## I79_002584 (Protein phosphatase 1G) in Cricetulus griseus [G3GXU1]

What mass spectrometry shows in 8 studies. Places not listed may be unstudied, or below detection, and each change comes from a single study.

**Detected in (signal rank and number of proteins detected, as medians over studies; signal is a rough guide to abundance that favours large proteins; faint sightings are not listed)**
  CHO cells; rank 210 of 1100 (1 study)
  CHO-K1 cells; rank 440 of 3000 (5 studies, 180 to 570)
  CHO-K1GS cells; rank 1100 of 4700 (1 study)
  V79 cells; rank 1000 of 2200 (1 study)

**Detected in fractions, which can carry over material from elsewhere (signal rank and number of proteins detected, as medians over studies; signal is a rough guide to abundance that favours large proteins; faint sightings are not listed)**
  CHO cells, subcellular fractions pooled; rank 690 of 4600 (1 study)